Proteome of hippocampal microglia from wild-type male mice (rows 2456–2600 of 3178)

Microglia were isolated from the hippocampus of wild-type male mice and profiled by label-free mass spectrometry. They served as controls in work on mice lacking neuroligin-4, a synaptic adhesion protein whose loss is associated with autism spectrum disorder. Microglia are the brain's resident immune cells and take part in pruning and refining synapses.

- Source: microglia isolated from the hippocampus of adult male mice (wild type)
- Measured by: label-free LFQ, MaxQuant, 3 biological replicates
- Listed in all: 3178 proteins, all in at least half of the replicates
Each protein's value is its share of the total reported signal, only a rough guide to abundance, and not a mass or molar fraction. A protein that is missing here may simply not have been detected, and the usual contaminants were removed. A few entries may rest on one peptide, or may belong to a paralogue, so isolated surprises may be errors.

| Gene name | Protein | Amount (ppm) | Found in |
| --- | --- | --- | --- |
| Fhit | Bis(5'-adenosyl)-triphosphatase | 24 | 3/3 |
| Nt5c3a | Cytosolic 5'-nucleotidase 3A | 24 | 3/3 |
| Sart1 | U4/U6.U5 tri-snRNP-associated protein 1 | 24 | 3/3 |
| Glrx5 | Glutaredoxin-related protein 5, mitochondrial | 24 | 3/3 |
| Tbc1d9b | TBC1 domain family member 9B | 24 | 3/3 |
| Slc25a1 | Tricarboxylate transport protein, mitochondrial | 24 | 3/3 |
| Hacl1 | 2-hydroxyacyl-CoA lyase 1 | 24 | 3/3 |
| Rhot2 | Mitochondrial Rho GTPase 2 | 24 | 3/3 |
| Ssbp1 | Single-stranded DNA-binding protein, mitochondrial | 24 | 2/3 |
| Lamc3 | Laminin subunit gamma-3 | 24 | 3/3 |
| Rigi | Antiviral innate immune response receptor RIG-I | 24 | 3/3 |
| Rbm12 | RNA-binding protein 12 | 24 | 3/3 |
| Siae | Sialate O-acetylesterase | 24 | 3/3 |
| Mprip | Myosin phosphatase Rho-interacting protein | 24 | 3/3 |
| Armc10 | Armadillo repeat-containing protein 10 | 24 | 3/3 |
| Syne2 | Nesprin-2 | 24 | 3/3 |
| Emc10 | ER membrane protein complex subunit 10 | 24 | 3/3 |
| Atp6v0a2 | V-type proton ATPase 116 kDa subunit a 2 | 24 | 3/3 |
| Trappc8 | Trafficking protein particle complex 8 | 24 | 3/3 |
| Ptpre | Receptor-type tyrosine-protein phosphatase epsilon | 24 | 3/3 |
| Commd3 | COMM domain-containing protein 3 | 24 | 3/3 |
| Alg2 | Alpha-1,3/1,6-mannosyltransferase ALG2 | 24 | 2/3 |
| Sort1 | Sortilin | 24 | 3/3 |
| Arhgap4 | Rho GTPase activating protein 4 | 24 | 3/3 |
| Heatr5a | HEAT repeat-containing protein 5A | 24 | 3/3 |
| Wnk1 | Serine/threonine-protein kinase WNK1 | 24 | 3/3 |
| Rnf20 | E3 ubiquitin-protein ligase BRE1A | 23 | 3/3 |
| Aoc3 | Amine oxidase [copper-containing] 3 | 23 | 3/3 |
| Exosc6 | Exosome complex component MTR3 | 23 | 3/3 |
| Selenoo | Protein adenylyltransferase SelO, mitochondrial | 23 | 3/3 |
| Vwf | von Willebrand factor | 23 | 3/3 |
| Llgl2 | LLGL scribble cell polarity complex component 2 | 23 | 3/3 |
| Tbc1d5 | TBC1 domain family member 5 | 23 | 3/3 |
| Rbm27 | RNA-binding protein 27 | 23 | 3/3 |
| Cds2 | Phosphatidate cytidylyltransferase 2 | 23 | 3/3 |
| Ppp6r3 | Serine/threonine-protein phosphatase 6 regulatory subunit 3 | 23 | 3/3 |
| Trappc4 | Trafficking protein particle complex subunit 4 | 23 | 3/3 |
| Ist1 | IST1 homolog | 23 | 3/3 |
| Ano10 | Anoctamin-10 | 23 | 3/3 |
| Stab1 | Stabilin-1 | 23 | 3/3 |
| Aldh18a1 | Delta-1-pyrroline-5-carboxylate synthase | 23 | 3/3 |
| Mad1l1 | Mitotic spindle assembly checkpoint protein MAD1 | 23 | 3/3 |
| Prp4k | Serine/threonine-protein kinase PRP4 homolog | 23 | 3/3 |
| Stxbp5 | Syntaxin-binding protein 5 | 23 | 3/3 |
| Pou2f1 | POU domain, class 2, transcription factor 1 | 23 | 3/3 |
| Plod1 | Procollagen-lysine,2-oxoglutarate 5-dioxygenase 1 | 23 | 3/3 |
| Psmd10 | 26S proteasome non-ATPase regulatory subunit 10 | 23 | 3/3 |
| Leo1 | RNA polymerase-associated protein LEO1 | 23 | 3/3 |
| Mms19 | MMS19 nucleotide excision repair protein homolog | 23 | 3/3 |
| Parp9 | Protein mono-ADP-ribosyltransferase PARP9 | 23 | 3/3 |
| Pin1 | Peptidyl-prolyl cis-trans isomerase NIMA-interacting 1 | 23 | 3/3 |
| Carhsp1 | Calcium-regulated heat stable protein 1 | 23 | 2/3 |
| Zyx | Zyxin | 23 | 3/3 |
| Tmem43 | Transmembrane protein 43 | 23 | 3/3 |
| Hddc2 | 5'-deoxynucleotidase HDDC2 | 23 | 3/3 |
| Hdhd3 | Haloacid dehalogenase-like hydrolase domain-containing protein 3 | 22 | 3/3 |
| Hras | GTPase HRas | 22 | 3/3 |
| Oga | Protein O-GlcNAcase | 22 | 3/3 |
| Pyhin1/Ifi214 | Pyrin and HIN domain-containing protein 1 | 22 | 3/3 |
| Ubap2l | Ubiquitin-associated protein 2-like | 22 | 3/3 |
| Cdc16 | Cell division cycle protein 16 homolog | 22 | 3/3 |
| Nfyc | Nuclear transcription factor Y subunit gamma | 22 | 3/3 |
| Mrpl12 | Large ribosomal subunit protein bL12m | 22 | 3/3 |
| Golga4 | Golgin subfamily A member 4 | 22 | 3/3 |
| Echdc3 | Enoyl-CoA hydratase domain-containing protein 3, mitochondrial | 22 | 3/3 |
| Ptprj | Receptor-type tyrosine-protein phosphatase eta | 22 | 3/3 |
| Ephx2 | Bifunctional epoxide hydrolase 2 | 22 | 3/3 |
| Itga3 | Integrin alpha-3 | 22 | 3/3 |
| Pctp | Phosphatidylcholine transfer protein | 22 | 2/3 |
| Cog7 | Conserved oligomeric Golgi complex subunit 7 | 22 | 3/3 |
| Rps6ka5 | Ribosomal protein S6 kinase alpha-5 | 22 | 3/3 |
| Kyat3 | Kynurenine--oxoglutarate transaminase 3 | 22 | 3/3 |
| Pde3b | cGMP-inhibited 3',5'-cyclic phosphodiesterase 3B | 22 | 3/3 |
| Cert1 | Ceramide transfer protein | 22 | 3/3 |
| Osbpl11 | Oxysterol-binding protein-related protein 11 | 22 | 3/3 |
| Crip1 | Cysteine-rich protein 1 | 22 | 2/3 |
| Abcf2 | ATP-binding cassette sub-family F member 2 | 22 | 3/3 |
| Galnt1 | Polypeptide N-acetylgalactosaminyltransferase 1 | 22 | 3/3 |
| Nipbl | Nipped-B-like protein | 22 | 3/3 |
| Exosc8 | Exosome complex component RRP43 | 22 | 3/3 |
| Ivns1abp | Influenza virus NS1A-binding protein homolog | 22 | 3/3 |
| Drap1 | Dr1-associated corepressor | 22 | 3/3 |
| Col4a1 | Collagen, type IV, alpha 1 | 22 | 3/3 |
| Nub1 | NEDD8 ultimate buster 1 | 22 | 3/3 |
| Tbc1d15 | TBC1 domain family member 15 | 22 | 3/3 |
| Rprd1a | Regulation of nuclear pre-mRNA domain-containing protein 1A | 22 | 3/3 |
| Mettl26 | Methyltransferase-like 26 | 22 | 3/3 |
| Eny2 | Transcription and mRNA export factor ENY2 | 22 | 3/3 |
| Aldh1a1 | Aldehyde dehydrogenase 1A1 | 22 | 3/3 |
| Map1s | Microtubule-associated protein 1S | 22 | 3/3 |
| Rps27 | Small ribosomal subunit protein eS27 | 22 | 2/3 |
| Chmp2a | Charged multivesicular body protein 2a | 22 | 3/3 |
| Zbtb8os | Protein archease | 21 | 3/3 |
| Rab11fip5 | Rab11 family-interacting protein 5 | 21 | 3/3 |
| Parvb | Beta-parvin | 21 | 3/3 |
| Strn3 | Striatin-3 | 21 | 3/3 |
| Arf2 | ADP-ribosylation factor 2 | 21 | 3/3 |
| Mcur1 | Mitochondrial calcium uniporter regulator 1 | 21 | 3/3 |
| Gcc2 | GRIP and coiled-coil domain-containing protein 2 | 21 | 3/3 |
| Rabgap1 | Rab GTPase-activating protein 1 | 21 | 3/3 |
| Ubqln1 | Ubiquilin-1 | 21 | 3/3 |
| Cdk11b | Cyclin-dependent kinase 11B | 21 | 3/3 |
| Atp6v1d | V-type proton ATPase subunit D | 21 | 3/3 |
| Gss | Glutathione synthetase | 21 | 3/3 |
| Usp47 | Ubiquitin carboxyl-terminal hydrolase 47 | 21 | 3/3 |
| Pcyt1a | Choline-phosphate cytidylyltransferase A | 21 | 3/3 |
| Spag9 | C-Jun-amino-terminal kinase-interacting protein 4 | 21 | 3/3 |
| Kif3b | Kinesin-like protein KIF3B | 21 | 3/3 |
| Mfge8 | Lactadherin | 21 | 3/3 |
| Smarca2 | SWI/SNF-related matrix-associated actin-dependent regulator of chromatin subfamily A member 2 | 21 | 3/3 |
| Bccip | BRCA2 and CDKN1A-interacting protein | 21 | 3/3 |
| Snx4 | Sorting nexin-4 | 21 | 3/3 |
| Snta1 | Alpha-1-syntrophin | 21 | 3/3 |
| Pter | N-acetyltaurine hydrolase | 21 | 3/3 |
| Washc2 | WASH complex subunit 2 | 21 | 2/3 |
| Tbc1d17 | TBC1 domain family member 17 | 21 | 3/3 |
| Abcb8 | Mitochondrial potassium channel ATP-binding subunit | 21 | 3/3 |
| Rab31 | Ras-related protein Rab-31 | 21 | 3/3 |
| Gtf3c4 | General transcription factor 3C polypeptide 4 | 20 | 3/3 |
| Gmip | GEM-interacting protein | 20 | 3/3 |
| Atp7a | Copper-transporting ATPase 1 | 20 | 3/3 |
| Ndufb1 | NADH dehydrogenase [ubiquinone] 1 beta subcomplex subunit 1 | 20 | 2/3 |
| Dr1 | Protein Dr1 | 20 | 2/3 |
| Dhrs11 | Dehydrogenase/reductase SDR family member 11 | 20 | 3/3 |
| Gstm7 | Glutathione S-transferase Mu 7 | 20 | 3/3 |
| Ppox | Protoporphyrinogen oxidase | 20 | 3/3 |
| Rpl23 | Large ribosomal subunit protein uL14 | 20 | 2/3 |
| Rtn3 | Reticulon-3 | 20 | 2/3 |
| Tbl2 | Transducin beta-like protein 2 | 20 | 3/3 |
| Hacd3 | Very-long-chain (3R)-3-hydroxyacyl-CoA dehydratase 3 | 20 | 2/3 |
| Ppm1h | Protein phosphatase 1H | 20 | 3/3 |
| Lgals3 | Galectin-3 | 20 | 3/3 |
| Sel1l | Protein sel-1 homolog 1 | 20 | 3/3 |
| Rbbp7 | Histone-binding protein RBBP7 | 20 | 3/3 |
| Fuca2 | Plasma alpha-L-fucosidase | 20 | 3/3 |
| Pik3r4 | Phosphoinositide 3-kinase regulatory subunit 4 | 20 | 3/3 |
| Lsm12 | Protein LSM12 | 20 | 3/3 |
| Brix1 | Ribosome biogenesis protein BRX1 homolog | 20 | 3/3 |
| Hpf1 | Histone PARylation factor 1 | 20 | 3/3 |
| Rnase4 | Ribonuclease 4 | 20 | 3/3 |
| Usp19 | Ubiquitin carboxyl-terminal hydrolase 19 | 20 | 3/3 |
| Sh3glb2 | Endophilin-B2 | 20 | 3/3 |
| Wdr13 | WD repeat-containing protein 13 | 20 | 3/3 |
| Dhrs7b | Dehydrogenase/reductase SDR family member 7B | 20 | 2/3 |
| Map2k4 | Dual specificity mitogen-activated protein kinase kinase 4 | 20 | 3/3 |